Tc00.1047053503541.40, Uncharacterized protein, Trypanosoma cruzi

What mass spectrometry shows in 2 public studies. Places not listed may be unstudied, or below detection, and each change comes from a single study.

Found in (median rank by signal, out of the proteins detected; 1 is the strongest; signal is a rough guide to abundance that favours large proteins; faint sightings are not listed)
- epimastigotes — rank 440 of 7500 (1 study)
- amastigotes — rank 500 of 4700 (1 study)
- trypomastigotes — rank 510 of 3400 (1 study)
- cultured cells — rank 1200 of 3200 (1 study)
- cultured cells (Trypanosoma cruzi with Rattus norvegicus) — rank 1300 of 3100 (1 study)

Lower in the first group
- metacyclic trypomastigotes vs epimastigotes, in Trypanosoma cruzi Sylvio X10 metacyclic trypomastigotes purified from culture vs Trypanosoma cruzi Sylvio X10 epimastigotes from axenic culture: 2× (n=4)